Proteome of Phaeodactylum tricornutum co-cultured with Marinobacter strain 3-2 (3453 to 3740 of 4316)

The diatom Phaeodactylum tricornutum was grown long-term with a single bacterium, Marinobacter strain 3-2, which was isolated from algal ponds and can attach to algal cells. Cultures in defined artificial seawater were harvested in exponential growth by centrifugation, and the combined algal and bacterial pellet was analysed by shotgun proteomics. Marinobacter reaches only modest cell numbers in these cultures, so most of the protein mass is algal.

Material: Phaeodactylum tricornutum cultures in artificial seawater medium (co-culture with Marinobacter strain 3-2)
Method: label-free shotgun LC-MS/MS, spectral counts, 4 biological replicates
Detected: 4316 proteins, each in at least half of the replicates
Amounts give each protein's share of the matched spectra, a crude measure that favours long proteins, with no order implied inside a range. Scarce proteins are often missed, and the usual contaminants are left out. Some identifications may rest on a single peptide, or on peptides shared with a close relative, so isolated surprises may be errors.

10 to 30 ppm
2746667983, Ga0206392_0235 pyruvate dehydrogenase E2 component (dihydrolipoamide acetyltransferase) [uncultured Rhodobacteriaceae sp. PT6CLA]
2746667994, Ga0206392_0246 glyceraldehyde 3-phosphate dehydrogenase [uncultured Rhodobacteriaceae sp. PT6CLA]
2746668799, Ga0206392_1051 uncharacterized Fe-S cluster protein YjdI [uncultured Rhodobacteriaceae sp. PT6CLA]
2746669205, Ga0206392_1457 NADH dehydrogenase subunit M [uncultured Rhodobacteriaceae sp. PT6CLA]
2746670368, Ga0206392_2620 hypothetical protein [uncultured Rhodobacteriaceae sp. PT6CLA]
2746670391, Ga0206392_2643 sulfopyruvate decarboxylase subunit beta [uncultured Rhodobacteriaceae sp. PT6CLA]
2746670806, Ga0206392_3058 hypothetical protein [uncultured Rhodobacteriaceae sp. PT6CLA]
2746671392, Ga0206392_3644 LacI family transcriptional regulator [uncultured Rhodobacteriaceae sp. PT6CLA]
2785628780, Ga0264245_0053 diguanylate cyclase (GGDEF)-like protein from Marinobacter sp.
2785629594, Ga0264245_0867 DNA polymerase III delta subunit from Marinobacter sp.
2785630180, Ga0264245_1453 pyruvate dehydrogenase E1 component from Marinobacter sp.
2785630298, Ga0264245_1571 4Fe-4S binding protein from Marinobacter sp.
2785630777, Ga0264245_2050 peroxiredoxin (alkyl hydroperoxide reductase subunit C) from Marinobacter sp.
2785630895, Ga0264245_2168 phosphoenolpyruvate carboxykinase (ATP) from Marinobacter sp.
2785631684, Ga0264245_2957 FKBP-type peptidyl-prolyl cis-trans isomerase SlyD from Marinobacter sp.
2785631698, Ga0264245_2971 cyclopropane-fatty-acyl-phospholipid synthase from Marinobacter sp.
2785631962, Ga0264245_3235 monothiol glutaredoxin from Marinobacter sp.
2785632388, Ga0264245_3661 small subunit ribosomal protein S2 from Marinobacter sp.
2785632583, Ga0264245_3856 ATP-dependent HslUV protease ATP-binding subunit HslU from Marinobacter sp.
2785632664, Ga0264245_3937 SSU ribosomal protein S3P from Marinobacter sp.
2785632675, Ga0264245_3948 SSU ribosomal protein S12P from Marinobacter sp.
ADY18502.1, ribosomal protein S13 (mitochondrion) from Phaeodactylum tricornutum
ADY18508.1, cytochrome oxidase subunit I (mitochondrion) from Phaeodactylum tricornutum
ADY18511.1, ribosomal protein S10 (mitochondrion) from Phaeodactylum tricornutum
ADY18519.1, ribosomal protein L14 (mitochondrion) from Phaeodactylum tricornutum
ADY18532.1, cytochrome b (mitochondrion) from Phaeodactylum tricornutum
AP3DELTA, Predicted protein {ECO:0000313
CSN1, COP9 SigNalosome subunit 1 {ECO:0000313
CSN4, COP9 SigNalosome subunit 4 {ECO:0000313
GPT1, Glycerol-3-phosphate o-acyltransferase {ECO:0000313
HSP20
HY2, Predicted protein {ECO:0000313
LHCF12, Protein fucoxanthin chlorophyll protein {ECO:0000313
PAP-FIBRILLIN-1, Predicted protein {ECO:0000313
Phatr3_draftJ1239.p1, Predicted protein {ECO:0000313
Phatr3_draftJ1331.p1, Predicted protein {ECO:0000313
Phatr3_draftJ497.p1
Phatr3_EG00033.p1
Phatr3_EG00316.p1
Phatr3_EG00370.p1
Phatr3_EG00435.p1
Phatr3_EG00507.p1
Phatr3_EG00537.p1
Phatr3_EG00544.p1
Phatr3_EG00607.p1
Phatr3_EG00655.p1
Phatr3_EG00810.p1
Phatr3_EG00834.p1
Phatr3_EG00952.p1
Phatr3_EG01051.p1
Phatr3_EG01128.p1
Phatr3_EG01162.p1
Phatr3_EG01172.p1
Phatr3_EG01177.p1
Phatr3_EG01347.p1
Phatr3_EG01848.p1
Phatr3_EG01928.p1
Phatr3_EG02038.p1
Phatr3_EG02097.p1
Phatr3_EG02108.p1, Predicted protein {ECO:0000313
Phatr3_EG02126.p1
Phatr3_EG02178.p1
Phatr3_EG02230.p1, Predicted protein {ECO:0000313
Phatr3_EG02236.p1, Predicted protein {ECO:0000313
Phatr3_EG02301.p1, Predicted protein {ECO:0000313
Phatr3_EG02317.p1
Phatr3_EG02366.p1, Pol protein {ECO:0000313
Phatr3_EG02369.p1, Predicted protein {ECO:0000313
Phatr3_EG02398.p1, Predicted protein {ECO:0000313
Phatr3_EG02463.p1, Predicted protein {ECO:0000313
Phatr3_EG02495.p1
Phatr3_EG02554.p1, Predicted protein {ECO:0000313
Phatr3_EG02583.p1, Predicted protein {ECO:0000313
Phatr3_EG02588.p1, Predicted protein {ECO:0000313
Phatr3_J10054.p1, Predicted protein {ECO:0000313
Phatr3_J10299.p1, Predicted protein {ECO:0000313
Phatr3_J10367.p1
Phatr3_J10670.p1, Predicted protein {ECO:0000313
Phatr3_J11248.p1, Predicted protein {ECO:0000313
Phatr3_J1174.p1, Predicted protein {ECO:0000313
Phatr3_J11954.p1, Predicted protein {ECO:0000313
Phatr3_J12241.p1, Predicted protein {ECO:0000313
Phatr3_J12533.p1, Predicted protein {ECO:0000313
Phatr3_J12589.p1, Predicted protein {ECO:0000313
Phatr3_J12662.p1, Predicted protein {ECO:0000313
Phatr3_J12868.p1, Predicted protein {ECO:0000313
Phatr3_J13395.p1, Predicted protein {ECO:0000313
Phatr3_J13445.p1, Predicted protein {ECO:0000313
Phatr3_J13538.p1, Predicted protein {ECO:0000313
Phatr3_J13725.p1, Predicted protein {ECO:0000313
Phatr3_J1379.p1, Predicted protein {ECO:0000313
Phatr3_J14145.p1
Phatr3_J14163.p1, Predicted protein {ECO:0000313
Phatr3_J14549.p1, Predicted protein {ECO:0000313
Phatr3_J14553.p1
Phatr3_J14572.p1, Predicted protein {ECO:0000313
Phatr3_J14778.p1, Predicted protein {ECO:0000313
Phatr3_J14843.p1, Predicted protein {ECO:0000313
Phatr3_J14856.p1
Phatr3_J15468.p1, Predicted protein {ECO:0000313
Phatr3_J15508.p1, Predicted protein {ECO:0000313
Phatr3_J16036.p1, Predicted protein {ECO:0000313
Phatr3_J16859.p1, Predicted protein {ECO:0000313
Phatr3_J17048.p1, Predicted protein {ECO:0000313
Phatr3_J18826.p1
Phatr3_J18945.p1, Transport protein {ECO:0000313
Phatr3_J19692.p1, Predicted protein {ECO:0000313
Phatr3_J20460.p1, Predicted protein {ECO:0000313
Phatr3_J20588.p1, Predicted protein {ECO:0000313
Phatr3_J21039.p1, Predicted protein {ECO:0000313
Phatr3_J21983.p1, Predicted protein {ECO:0000313
Phatr3_J23672.p1, Predicted protein {ECO:0000313
Phatr3_J23913.p1, Acetyl-coa c-acetyltransferase {ECO:0000313
Phatr3_J24547.p1, Predicted protein {ECO:0000313
Phatr3_J24748.p1, Predicted protein {ECO:0000313
Phatr3_J2607.p1
Phatr3_J26742.p1, Beta-glucosidase {ECO:0000313
Phatr3_J27082.p1, Predicted protein {ECO:0000313
Phatr3_J28009.p1, Predicted protein {ECO:0000313
Phatr3_J30140.p1, Predicted protein {ECO:0000313
Phatr3_J30786.p1, Xylose isomerase {ECO:0000256
Phatr3_J30909.p1, Predicted protein {ECO:0000313
Phatr3_J31068.p1
Phatr3_J31559.p1, Predicted protein {ECO:0000313
Phatr3_J31866.p1, Predicted protein {ECO:0000313
Phatr3_J32191.p1, Predicted protein {ECO:0000313
Phatr3_J32345.p1, Predicted protein {ECO:0000313
Phatr3_J32532.p1, Predicted protein {ECO:0000313
Phatr3_J33186.p1, Predicted protein {ECO:0000313
Phatr3_J33675.p1, Predicted protein {ECO:0000313
Phatr3_J33756.p1, Predicted protein {ECO:0000313
Phatr3_J33969.p1
Phatr3_J34241.p1, Predicted protein {ECO:0000313
Phatr3_J34280.p1, Predicted protein {ECO:0000313
Phatr3_J35020.p1, Predicted protein {ECO:0000313
Phatr3_J35058.p1, Predicted protein {ECO:0000313
Phatr3_J35061.p1, Predicted protein {ECO:0000313
Phatr3_J35233.p1, Predicted protein {ECO:0000313
Phatr3_J35267.p1, Chitinase glycoside hydrolase family 18, ribosome-binding factor {ECO:0000313
Phatr3_J35336.p1, Predicted protein {ECO:0000313
Phatr3_J35594.p1, Predicted protein {ECO:0000313
Phatr3_J35799.p1, Predicted protein {ECO:0000313
Phatr3_J35810.p1, Predicted protein {ECO:0000313
Phatr3_J36098.p1, Predicted protein {ECO:0000313
Phatr3_J36434.p1, Predicted protein {ECO:0000313
Phatr3_J3676.p1
Phatr3_J36801.p1, Predicted protein {ECO:0000313
Phatr3_J3692.p1, Predicted protein {ECO:0000313
Phatr3_J37020.p1
Phatr3_J37133.p1
Phatr3_J37144.p1, Predicted protein {ECO:0000313
Phatr3_J37223.p1, Predicted protein {ECO:0000313
Phatr3_J37372.p1, Predicted protein {ECO:0000313
Phatr3_J37549.p1, Predicted protein {ECO:0000313
Phatr3_J37588.p1, Predicted protein {ECO:0000313
Phatr3_J38362.p1, 2-isopropylmalate synthase {ECO:0000313
Phatr3_J38884.p1
Phatr3_J39015.p1, Predicted protein {ECO:0000313
Phatr3_J39274.p1, Predicted protein {ECO:0000313
Phatr3_J39466.p1, Predicted protein {ECO:0000313
Phatr3_J39993.p1, Predicted protein {ECO:0000313
Phatr3_J40282.p1, Predicted protein {ECO:0000313
Phatr3_J40329.p1, Predicted protein {ECO:0000313
Phatr3_J40791.p1, Predicted protein {ECO:0000313
Phatr3_J41518.p1, Predicted protein {ECO:0000313
Phatr3_J41947.p1, Predicted protein {ECO:0000313
Phatr3_J42464.p1, Predicted protein {ECO:0000313
Phatr3_J42807.p1, Predicted protein {ECO:0000313
Phatr3_J42818.p1, Predicted protein {ECO:0000313
Phatr3_J42897.p1, Predicted protein {ECO:0000313
Phatr3_J43063.p1, Predicted protein {ECO:0000313
Phatr3_J43105.p1, Predicted protein {ECO:0000313
Phatr3_J43127.p1, Predicted protein {ECO:0000313
Phatr3_J43157.p1, Predicted protein {ECO:0000313
Phatr3_J43175.p1, Predicted protein {ECO:0000313
Phatr3_J43219.p1, Predicted protein {ECO:0000313
Phatr3_J43283.p1, Predicted protein {ECO:0000313
Phatr3_J43311.p1, Predicted protein {ECO:0000313
Phatr3_J43416.p1, Predicted protein {ECO:0000313
Phatr3_J43432.p1, Predicted protein {ECO:0000313
Phatr3_J43493.p1, Predicted protein {ECO:0000313
Phatr3_J43539.p1, Predicted protein {ECO:0000313
Phatr3_J43560.p1, Predicted protein {ECO:0000313
Phatr3_J43563.p1, Predicted protein {ECO:0000313
Phatr3_J43611.p1, Predicted protein {ECO:0000313
Phatr3_J43692.p1, Predicted protein {ECO:0000313
Phatr3_J43718.p1, Predicted protein {ECO:0000313
Phatr3_J43730.p1, Predicted protein {ECO:0000313
Phatr3_J43745.p1, Predicted protein {ECO:0000313
Phatr3_J43759.p1, Predicted protein {ECO:0000313
Phatr3_J43817.p1, Predicted protein {ECO:0000313
Phatr3_J43957.p1, Predicted protein {ECO:0000313
Phatr3_J44266.p1, Predicted protein {ECO:0000313
Phatr3_J44369.p1, Predicted protein {ECO:0000313
Phatr3_J44384.p1, Predicted protein {ECO:0000313
Phatr3_J44695.p1, Predicted protein {ECO:0000313
Phatr3_J44709.p1, Predicted protein {ECO:0000313
Phatr3_J44776.p1, Predicted protein {ECO:0000313
Phatr3_J44971.p1
Phatr3_J44977.p1, Predicted protein {ECO:0000313
Phatr3_J45054.p1, Predicted protein {ECO:0000313
Phatr3_J45073.p1, Predicted protein {ECO:0000313
Phatr3_J45181.p1, Predicted protein {ECO:0000313
Phatr3_J45355.p1, Predicted protein {ECO:0000313
Phatr3_J45373.p1, Predicted protein {ECO:0000313
Phatr3_J45390.p1, Predicted protein {ECO:0000313
Phatr3_J45400.p1, Predicted protein {ECO:0000313
Phatr3_J45518.p1, Predicted protein {ECO:0000313
Phatr3_J45548.p1, Predicted protein {ECO:0000313
Phatr3_J45586.p1, Predicted protein {ECO:0000313
Phatr3_J45623.p1, Predicted protein {ECO:0000313
Phatr3_J46033.p1, Predicted protein {ECO:0000313
Phatr3_J46068.p1, Predicted protein {ECO:0000313
Phatr3_J46461.p1, Predicted protein {ECO:0000313
Phatr3_J46524.p1, Predicted protein {ECO:0000313
Phatr3_J46643.p1, Predicted protein {ECO:0000313
Phatr3_J46645.p1, Predicted protein {ECO:0000313
Phatr3_J46675.p1, Predicted protein {ECO:0000313
Phatr3_J46742.p1, Predicted protein {ECO:0000313
Phatr3_J46743.p1, Predicted protein {ECO:0000313
Phatr3_J46855.p1, Predicted protein {ECO:0000313
Phatr3_J46867.p1, Predicted protein {ECO:0000313
Phatr3_J46943.p1, Predicted protein {ECO:0000313
Phatr3_J46995.p1, Predicted protein {ECO:0000313
Phatr3_J47005.p1, Predicted protein {ECO:0000313
Phatr3_J47060.p1, Predicted protein {ECO:0000313
Phatr3_J47361.p1, Predicted protein {ECO:0000313
Phatr3_J47364.p1, Predicted protein {ECO:0000313
Phatr3_J47370.p1, Predicted protein {ECO:0000313
Phatr3_J47510.p1, Predicted protein {ECO:0000313
Phatr3_J47550.p1, Predicted protein {ECO:0000313
Phatr3_J47595.p1, Predicted protein {ECO:0000313
Phatr3_J47820.p1, Predicted protein {ECO:0000313
Phatr3_J47968.p1, Predicted protein {ECO:0000313
Phatr3_J48118.p1, Predicted protein {ECO:0000313
Phatr3_J48146.p1, Predicted protein {ECO:0000313
Phatr3_J48179.p1, Predicted protein {ECO:0000313
Phatr3_J48196.p1, Predicted protein {ECO:0000313
Phatr3_J48292.p1, Predicted protein {ECO:0000313
Phatr3_J48348.p1, Predicted protein {ECO:0000313
Phatr3_J48492.p1, Predicted protein {ECO:0000313
Phatr3_J48590.p1, Predicted protein {ECO:0000313
Phatr3_J48684.p1, Predicted protein {ECO:0000313
Phatr3_J48695.p1, Predicted protein {ECO:0000313
Phatr3_J48851.p1, Predicted protein {ECO:0000313
Phatr3_J48941.p1, Predicted protein {ECO:0000313
Phatr3_J49054.p1, Predicted protein {ECO:0000313
Phatr3_J49265.p1, Predicted protein {ECO:0000313
Phatr3_J49398.p1, Predicted protein {ECO:0000313
Phatr3_J49505.p1, Predicted protein {ECO:0000313
Phatr3_J49610.p1, Exo-1,3-beta-glucosidase {ECO:0000313
Phatr3_J49627.p1, Predicted protein {ECO:0000313
Phatr3_J49648.p1, Predicted protein {ECO:0000313
Phatr3_J49670.p1, Predicted protein {ECO:0000313
Phatr3_J49743.p1, Predicted protein {ECO:0000313
Phatr3_J49905.p1, Predicted protein {ECO:0000313
Phatr3_J50132.p1, Predicted protein {ECO:0000313
Phatr3_J50140.p1, Predicted protein {ECO:0000313
Phatr3_J50197.p1, Predicted protein {ECO:0000313
Phatr3_J50517.p1, Predicted protein {ECO:0000313
Phatr3_J50604.p1
Phatr3_J51232.p1, Predicted protein {ECO:0000313
Phatr3_J51714.p1
Phatr3_J52285.p1, Cleavage and polyadenylation specific factor {ECO:0000313
Phatr3_J54164.p1, Bacterial type voltage activated sodium channel {ECO:0000313
Phatr3_J5423.p1, Predicted protein {ECO:0000313
Phatr3_J54505.p1, Predicted protein {ECO:0000313
Phatr3_J54805.p1
Phatr3_J55073.p1, Predicted protein {ECO:0000313
Phatr3_J55114.p1, Predicted protein {ECO:0000313
Phatr3_J5588.p1, Predicted protein {ECO:0000313
Phatr3_J6626.p1, Predicted protein {ECO:0000313
Phatr3_J7961.p1, Predicted protein {ECO:0000313
Phatr3_J8890.p1, Predicted protein {ECO:0000313
Phatr3_J8891.p1, Predicted protein {ECO:0000313
Phatr3_J9168.p1, Predicted protein {ECO:0000313
Phatr3_J9904.p1, Predicted protein {ECO:0000313
Phatr3_J9912.p1, Predicted protein {ECO:0000313
PHATRDRAFT_47020, Anamorsin homolog from Phaeodactylum tricornutum
PT-MAD1, Mitotic spindle assembly checkpoint protein {ECO:0000313
RFC3, Predicted protein {ECO:0000313
RFC5, Predicted protein {ECO:0000313
RPE2, Ribulose-phosphate 3-epimerase {ECO:0000256
SLC4A_1, Predicted protein {ECO:0000313
SYTB, Predicted protein {ECO:0000313
TRD2
YP_874421.1, ATP synthase CF0 A chain subunit IV (chloroplast) from Phaeodactylum tricornutum
YP_874445.1, hypothetical protein PhtrCp088 (chloroplast) from Phaeodactylum tricornutum